Capping protein, Arp2/3 and myosin-I linker protein 3 (Carmil3), Mus musculus [Q3UFQ8]

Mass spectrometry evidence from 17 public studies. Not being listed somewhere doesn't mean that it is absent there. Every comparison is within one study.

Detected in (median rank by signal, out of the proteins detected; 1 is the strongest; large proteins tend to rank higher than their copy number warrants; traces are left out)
  dentate gyrus  #1100 of 4700 (1 study)
  primary neurons  #3000 of 9200 (1 study)
  striatum  #3400 of 7700 (2 studies, 2600 to 4200)
  hippocampus  #3400 of 7700 (3 studies, 2300 to 4900)
  hippocampal neurons  #4000 of 7300 (2 studies, 3900 to 4000)
  dorsal root ganglion  #4900 of 8800 (2 studies, 4500 to 5200)
  cerebral cortex  #5200 of 8600 (1 study)
  retina  #4900 of 7300 (1 study)
  brain  #5900 of 9700 (2 studies, 5800 to 6000)
  thalamus  #5900 of 8800 (1 study)

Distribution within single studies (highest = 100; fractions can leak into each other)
  hippocampus 100, striatum 84, tectum 83, olfactory bulb 76, down to cerebellum 46

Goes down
  4 weeks vs 1 week of age, in brain of C57BL/6J mice: 3.4-fold (n=9)

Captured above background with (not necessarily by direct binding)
  Anxa1-Cre APEX2 pull-down vs Cre-negative control, Lrrk2 G2019S vehicle, in streptavidin pull-downs of APEX2-biotinylated proteins from the striatum of adult mice with Anxa1-Cre-targeted dopamine axons: quantified only in G2019S vehicle (n=3)
  Anxa1-Cre APEX2 pull-down vs Cre-negative control, Lrrk2 G2019S vehicle, in streptavidin pull-downs of APEX2-biotinylated proteins from the substantia nigra pars compacta of adult mice with Anxa1-Cre-targeted dopamine neurons: quantified only in G2019S vehicle (n=3)